# Deoxyuridine 5'-triphosphate nucleotidohydrolase (dut), Danio rerio

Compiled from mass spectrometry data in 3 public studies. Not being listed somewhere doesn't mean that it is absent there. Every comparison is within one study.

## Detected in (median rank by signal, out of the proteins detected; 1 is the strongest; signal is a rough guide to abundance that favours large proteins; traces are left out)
- PAC2 cells | #1000 of 6400 (1 study)
- larval trunk | #3000 of 5700 (1 study)
- liver | #3200 of 5200 (1 study)

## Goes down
- zebrafish PAC2 embryonic cell line cultured cells | day 14 (stationary phase) vs day 8 (exponential phase) | 3.7× (n=4)
- zebrafish PAC2 embryonic cell line cultured cells | day 28 (late stationary phase) vs day 4 (early exponential phase) | 8.9× (n=3)
- zebrafish PAC2 embryonic cell line cultured cells | day 18 (early stationary phase) vs day 7 (mid-exponential phase) | 7.6× (n=3)